Title: Mouse kidney cells with and without Ift88: metabolite changes (reversed-phase, negative ion mode)

Ift88 encodes an intraflagellar transport protein that is essential for primary cilium assembly, and its loss leaves kidney cells without cilia. Cultured mouse kidney cells lacking Ift88 were compared with the same knockout cells rescued by re-expressing wild-type Ift88. Defects in cilia are central to polycystic kidney disease, which also has metabolic features.

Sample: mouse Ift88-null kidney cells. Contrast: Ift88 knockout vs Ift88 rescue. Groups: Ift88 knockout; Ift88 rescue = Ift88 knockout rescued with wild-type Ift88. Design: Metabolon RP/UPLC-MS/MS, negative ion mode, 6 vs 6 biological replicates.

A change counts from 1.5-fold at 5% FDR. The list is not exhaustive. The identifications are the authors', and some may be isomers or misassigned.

Of 143 compounds tested, 5 were higher and 5 lower in “Ift88 knockout” than in “Ift88 rescue”.

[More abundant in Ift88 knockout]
  Phenyllactic acid | 3.1x, 6/6 agree
  4-Methyl-2-oxopentanoic acid | 2.8x, 6/6 agree
  CoA | 2.7x, 6/6 agree
  3-Methyl-2-oxopentanoic acid | 2.3x, 6/6 agree
  NAD+ | 2x, 6/6 agree

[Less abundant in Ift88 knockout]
  Phosphoenolpyruvic acid | 4.5x, 6/6 agree
  FA 14:1 | 2.5x, 6/6 agree
  Glycerol | 2.5x, 6/6 agree
  2'-AMP | 2.2x, 6/6 agree
  Aconitic acid | 1.7x, 6/6 agree

The branched-chain keto acids 4-methyl-2-oxopentanoate and 3-methyl-2-oxopentanoate, which arise from leucine and isoleucine transamination, are higher without Ift88, as are CoA and NAD+, whereas phosphoenolpyruvate is markedly lower. The knockout and rescued cells are separately maintained lines, so some differences may reflect line history as well as cilia loss.